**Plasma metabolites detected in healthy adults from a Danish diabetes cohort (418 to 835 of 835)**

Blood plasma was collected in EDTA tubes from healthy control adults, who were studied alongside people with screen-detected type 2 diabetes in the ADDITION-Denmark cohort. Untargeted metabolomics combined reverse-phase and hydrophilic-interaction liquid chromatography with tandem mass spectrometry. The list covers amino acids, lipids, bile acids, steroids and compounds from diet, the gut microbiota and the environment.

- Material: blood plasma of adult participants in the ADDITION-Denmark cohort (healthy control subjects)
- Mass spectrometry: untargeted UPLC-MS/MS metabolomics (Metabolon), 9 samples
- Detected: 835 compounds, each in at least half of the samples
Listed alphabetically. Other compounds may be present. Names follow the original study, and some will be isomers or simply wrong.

- Glycerol 3-phosphate	found in 7 of 9
- Glycerophosphocholine
- Glycerophosphoethanolamine
- Glycerophosphoinositol (tentative)	found in 6 of 9
- Glycerophosphoserine (tentative)	found in 8 of 9
- Glycine
- Glycochenodeoxycholic acid
- Glycochenodeoxycholic acid 3-sulfate
- Glycochenodeoxycholic acid glucuronide
- Glycocholenic acid sulfate (tentative)
- Glycocholic acid
- Glycodeoxycholic acid	found in 6 of 9
- Glycodeoxycholic acid 3-sulfate	found in 8 of 9
- Glycolithocholic acid sulfate (tentative)
- Glycoursodeoxycholic acid
- Glycyrrhetinic acid	found in 5 of 9
- Guaiacol sulfate
- Guanidinosuccinic acid	found in 7 of 9
- Guanidoacetic acid
- Gulonic acid (tentative)
- Heme
- Hercynine (tentative)	found in 8 of 9
- Hexadecanedioic acid
- Hexanoylglutamine
- Hexanoylglycine	found in 5 of 9
- HexCer 16:1;O2/24:1 or HexCer 18:1;O2/22:1 (tentative)
- HexCer 18:1;O2/16:0
- HexCer 18:1;O2/18:0
- HexCer 18:1;O2/23:1 or HexCer 17:1;O2/24:1 (tentative)	found in 7 of 9
- HexCer 18:1;O2/24:1;OH (tentative)
- HexCer 18:2;O2/22:0 (tentative)
- HexCer 18:2;O2/23:0 (tentative)
- Hippuric acid
- Histidine
- Homoarginine
- Homocitrulline
- Homostachydrine (tentative)
- Homovanillic acid	found in 8 of 9
- Hydantoin-5-propionic acid	found in 8 of 9
- Hydroquinone sulfate	found in 7 of 9
- Hydroxy-CMPF (tentative)
- Hydroxyasparagine (tentative)
- Hydroxytrimethyllysine (tentative)
- Hyocholic acid	found in 8 of 9
- Hypotaurine
- Hypoxanthine
- Imidazoleacetic acid	found in 7 of 9
- Imidazolelactic acid
- Imidazolepropionic acid
- Iminodiacetic acid
- IMP
- Indole-3-carboxaldehyde
- Indole-3-carboxylic acid	found in 7 of 9
- Indole-7-acetic acid
- Indoleacetic acid
- Indoleacetylcarnitine (tentative)	found in 8 of 9
- Indoleacetylglutamine
- Indolebutyric acid	found in 6 of 9
- Indolelactic acid
- Indolepropionic acid
- Indoxyl sulfate
- Inosine
- Isobutyrylglycine
- Isocitric acid
- Isoleucine
- Isoleucylglycine
- Isoursodeoxycholic acid
- Isovaleric acid
- Kynurenic acid
- Kynurenine
- LacCer 18:1;O2/16:0
- LacCer 18:1;O2/22:0 (tentative)
- LacCer 18:1;O2/24:1 (tentative)
- Lactic acid
- Leucine
- Leucylalanine	found in 8 of 9
- Leucylglycine
- Linoleic acid
- Linoleoyl ethanolamide
- Linoleoylcholine (tentative)
- Lithocholic acid sulfate
- LPA 16:0
- LPA 18:2 (tentative)
- LPC 16:0
- LPC 16:0 (tentative)
- LPC 16:1 (tentative)
- LPC 18:0
- LPC 18:1
- LPC 18:2
- LPC 18:3 (tentative)
- LPC 20:4 (tentative)
- LPC P-16:0 (tentative)
- LPE 16:0
- LPE 18:0
- LPE 18:0 (tentative)
- LPE 18:1
- LPE 18:2 (tentative)
- LPE 20:4 (tentative)
- LPE P-16:0 (tentative)
- LPE P-18:0 (tentative)
- LPE P-18:1 (tentative)
- LPG 16:0 (tentative)	found in 8 of 9
- LPG 18:1 (tentative)	found in 8 of 9
- LPG 18:2 (tentative)
- LPI 16:0
- LPI 18:0
- LPI 18:1
- LPI 18:2 (tentative)
- LPI 20:4 (tentative)
- LPS 18:0 (tentative)	found in 8 of 9
- LPS 18:1	found in 8 of 9
- Lysine
- Maleic acid
- Malic acid
- Malonic acid
- Maltose
- Maltotriose
- Mannitol or Sorbitol
- Mannonic acid (tentative)
- Mannose
- Metabolonic lactone sulfate
- Methionine
- Methionine sulfone
- Methionine sulfoxide
- Methyl 4-hydroxybenzoate sulfate	found in 6 of 9
- Methyl glucopyranoside
- Methyl indole-3-acetate
- Methylmalonic acid
- Methylsuccinic acid
- MG 16:1 (tentative)
- MG 18:1
- MG 18:2
- MG 18:3
- MG 20:3	found in 7 of 9
- MG 20:4
- MG 22:6
- myo-Inositol
- Myristic acid
- N,N,N-Trimethyl-alanylproline betaine
- N,N-Dimethylalanine
- N-Acetyl-1-methylhistidine (tentative)
- N-Acetyl-2-aminooctanoic acid (tentative)
- N-Acetyl-3-methylhistidine (tentative)	found in 6 of 9
- N-Acetyl-beta-alanine
- N-Acetylalanine
- N-Acetylarginine
- N-Acetylaspartic acid
- N-Acetylaspartylglutamic acid
- N-Acetylcarnosine
- N-Acetylcitrulline	found in 7 of 9
- N-Acetylglucosamine or N-Acetylgalactosamine
- N-Acetylglucosaminylasparagine
- N-Acetylglutamic acid
- N-Acetylglutamine	found in 8 of 9
- N-Acetylglycine
- N-Acetylhistidine
- N-Acetylisoputreanine
- N-Acetylleucine
- N-Acetylmethionine
- N-Acetylneuraminic acid
- N-Acetylphenylalanine
- N-Acetylproline
- N-Acetylputrescine
- N-Acetylserine
- N-Acetyltaurine
- N-Acetylthreonine
- N-Acetyltryptophan
- N-Acetyltyrosine
- N-Acetylvaline
- N-Carbamoylalanine	found in 8 of 9
- N-Carbamoylaspartic acid
- N-Carbamoylvaline	found in 8 of 9
- N-delta-Acetylornithine
- N-Formylanthranilic acid
- N-Formylmethionine
- N-Formylphenylalanine	found in 5 of 9
- N-Methylhydroxyproline (tentative)	found in 7 of 9
- N-Methylpipecolic acid
- N-Methylproline
- N-Oleoylserine
- N-Oleoyltaurine	found in 8 of 9
- N-Oxalylglycine
- N-Palmitoylglycine
- N-Stearoyltaurine	found in 6 of 9
- N1-Acetylspermidine or N8-Acetylspermidine
- N1-Methyl-2-pyridone-5-carboxamide
- N2,N2-Dimethylguanosine
- N2,N5-Diacetylornithine	found in 8 of 9
- N2-Acetyl-N6,N6-dimethyllysine	found in 7 of 9
- N2-Acetyl-N6-methyllysine
- N2-Methylguanosine	found in 8 of 9
- N4-Acetylcytidine
- N6,N6,N6-Trimethyllysine
- N6,N6-Dimethyllysine
- N6-Acetyllysine
- N6-Carbamoylthreonyladenosine
- N6-Carboxymethyllysine	found in 7 of 9
- N6-Methyllysine
- Nervonic acid (tentative)
- Nicotinamide
- Nonadecanoic acid
- o-Cresol sulfate
- O-Sulfotyrosine
- Octadecadienedioic acid (tentative)
- Octadecanedioic acid
- Octadecenedioic acid (tentative)
- Oleic acid or Vaccenic acid
- Oleoyl ethanolamide
- Oleoylcholine
- Ornithine
- Orotic acid
- Orotidine
- Oxalic acid
- Oxindole
- p-Cresol glucuronide (tentative)
- p-Cresol sulfate
- Palmitic acid
- Palmitoleic acid
- Palmitoylcholine
- Pantoic acid	found in 8 of 9
- Pantothenic acid
- Paraxanthine
- PC 14:0/16:0
- PC 14:0/20:4 (tentative)
- PC 16:0/16:0
- PC 16:0/16:1 (tentative)
- PC 16:0/18:0
- PC 16:0/18:1
- PC 16:0/18:2
- PC 16:0/20:3 (tentative)
- PC 16:0/20:4
- PC 16:0/22:6
- PC 18:0/18:1
- PC 18:0/18:2 (tentative)
- PC 18:0/20:4
- PC 18:0/22:6
- PC 18:1/22:6 (tentative)
- PC 18:2/18:2
- PC 18:2/18:3 (tentative)	found in 8 of 9
- PC P-16:0/16:0 (tentative)
- PC P-16:0/16:1 (tentative)
- PC P-16:0/18:1 (tentative)
- PC P-16:0/18:2 (tentative)
- PC P-16:0/20:4 (tentative)
- PE 16:0/18:1
- PE 16:0/18:2
- PE 16:0/20:4 (tentative)
- PE 16:0/22:6 (tentative)
- PE 18:0/18:1
- PE 18:0/18:2 (tentative)
- PE 18:0/20:4
- PE 18:0/22:6 (tentative)
- PE 18:1/18:2 (tentative)
- PE 18:1/20:4 (tentative)
- PE 18:1/22:6 (tentative)
- PE 18:2_18:2 (tentative)	found in 6 of 9
- PE P-16:0/18:1 (tentative)
- PE P-16:0/18:2 (tentative)
- PE P-16:0/20:4 (tentative)
- PE P-18:0/18:1
- PE P-18:0/18:2 (tentative)
- PE P-18:0/20:4 (tentative)
- PE-Cer 18:1;O2/16:0
- Pentadecanoic acid
- Pentonic acid (tentative)
- Perfluorooctanesulfonic acid
- Perfluorooctanoic acid
- Phenol sulfate
- Phenylacetic acid
- Phenylacetylcarnitine	found in 6 of 9
- Phenylacetylglutamic acid	found in 7 of 9
- Phenylacetylglutamine
- Phenylalanine
- Phenyllactic acid
- Phenylpyruvic acid
- Phosphate
- Phosphocholine
- Phosphoethanolamine
- PI 16:0/18:1 (tentative)
- PI 16:0/18:2	found in 8 of 9
- PI 16:0/20:4 (tentative)
- PI 18:0/18:1 (tentative)	found in 8 of 9
- PI 18:0/18:2
- PI 18:0/20:4
- Picolinic acid
- Picolinoylglycine
- Pimeloylcarnitine or 3-Methyladipoylcarnitine
- Pipecolic acid
- Piperine
- Pregnanediol-3-glucuronide
- Pregnenediol sulfate (tentative)
- Pregnenetriol disulfate (tentative)
- Pregnenetriol sulfate (tentative)
- Pregnenolone sulfate
- Pro-Hyp-Pro
- Proline
- Prolylglycine
- Propionylglycine	found in 8 of 9
- PS 18:0/20:4	found in 8 of 9
- PS 18:0_18:1
- Pseudouridine
- Pyroglutamic acid
- Pyroglutamine (tentative)
- Pyrraline	found in 8 of 9
- Pyruvic acid
- Quinic acid
- Quinolinic acid
- Retinal	found in 6 of 9
- Retinol
- Ribitol
- Ribonic acid
- Ribulonic acid or Xylulonic acid or Lyxonic acid (tentative)
- S-Adenosylhomocysteine
- S-Methylcysteine
- S-Methylcysteine sulfoxide
- S-Sulfocysteine
- Salicylic acid
- Salicyluric acid
- Sarcosine
- Sebacic acid
- Sedoheptulose	found in 7 of 9
- Serine
- Serotonin
- SM 18:0;O2/14:0 (tentative)
- SM 18:0;O2/16:0 (tentative)
- SM 18:0;O2/22:0 (tentative)
- SM 18:1;O2/14:0 or SM 16:1;O2/16:0 (tentative)
- SM 18:1;O2/16:0;O (tentative)
- SM 18:1;O2/18:0
- SM 18:1;O2/18:1 or SM 18:2;O2/18:0
- SM 18:1;O2/22:0 (tentative)
- SM 18:1;O2/22:1 or SM 18:2;O2/22:0 or SM 16:1;O2/24:1 (tentative)
- SM 18:1;O2/23:0 (tentative)
- SM 18:1;O2/24:0
- SM 18:1;O2/24:1 or SM 18:2;O2/24:0 (tentative)
- SM 18:2;O2/16:0 or SM 18:1;O2/16:1 (tentative)
- SM 18:2;O2/18:1 (tentative)
- SM 18:2;O2/23:1 (tentative)
- SM 18:2;O2/24:2 (tentative)
- SM 31:1;O2 (tentative)
- SM 32:2;O2 (tentative)
- SM 33:1;O2 (tentative)
- SM 33:2;O2 (tentative)
- SM 34:1;O2
- SM 35:1;O2
- SM 36:0;O2 (tentative)
- SM 37:1;O2 (tentative)
- SM 38:0;O2 (tentative)
- SM 38:1;O2 (tentative)
- SM 38:2;O2 (tentative)
- SM 38:3;O2 (tentative)
- SM 39:1;O2 (tentative)
- SM 39:2;O2 (tentative)
- SM 40:3;O2 (tentative)
- SM 41:2;O2 (tentative)
- SM 42:3;O2 (tentative)
- SM 43:1;O2 (tentative)
- SPB 16:1;O2 (tentative)
- Spermidine
- Sphingadienine
- Sphinganine
- Sphinganine 1-phosphate
- Sphingosine
- Sphingosine 1-phosphate
- Stachydrine
- Stearic acid
- Stearidonic acid
- Stearoylcholine (tentative)
- Suberic acid	found in 5 of 9
- Succinic acid
- Succinimide
- Succinoyltaurine
- Succinylcarnitine
- Sucrose	found in 5 of 9
- Sulfate (tentative)
- Tartaric acid	found in 6 of 9
- Tartronic acid
- Taurine
- Taurochenodeoxycholic acid
- Taurochenodeoxycholic acid 3-sulfate	found in 7 of 9
- Taurocholenate sulfate (tentative)
- Taurodeoxycholic acid	found in 5 of 9
- Taurodeoxycholic acid 3-sulfate	found in 5 of 9
- Taurolithocholic acid 3-sulfate
- Tetradecadienedioic acid (tentative)
- Tetradecanedioic acid
- Theobromine
- Theophylline
- Thioproline
- Threonic acid
- Threonine
- Thymol sulfate	found in 7 of 9
- Thyroxine
- Tiglylcarnitine
- trans-4-Hydroxyproline
- Tridecenedioic acid (tentative)
- Trigonelline
- Trimethylamine N-oxide
- Tryptophan
- Tryptophan betaine
- Tyramine O-sulfate	found in 8 of 9
- Tyrosine
- Undecanedioic acid
- Uracil
- Urea
- Uric acid
- Uridine
- Urobilin	found in 5 of 9
- Urocanic acid
- Ursodeoxycholic acid	found in 5 of 9
- Valine
- Valylglycine
- Vanillactic acid
- Vanilloylglycine	found in 8 of 9
- Vanillylmandelic acid
- Xanthine
- Xanthurenic acid	found in 8 of 9
- Xylose	found in 8 of 9